== Candida albicans PTC7 – Protein phosphatase [A0A1D8PL06] ==

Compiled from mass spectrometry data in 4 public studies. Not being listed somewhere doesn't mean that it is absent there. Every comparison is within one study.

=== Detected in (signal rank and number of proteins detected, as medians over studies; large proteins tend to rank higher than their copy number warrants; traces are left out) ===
cultured cells | #1400 of 3800 (2 studies, 1200 to 1500)
bone marrow-derived macrophages (Mus musculus with Candida albicans) | #5500 of 9300 (1 study)

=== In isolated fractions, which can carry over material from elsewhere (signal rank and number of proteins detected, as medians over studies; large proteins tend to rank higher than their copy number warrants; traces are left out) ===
cultured cells, mitochondria | #580 of 2000 (1 study)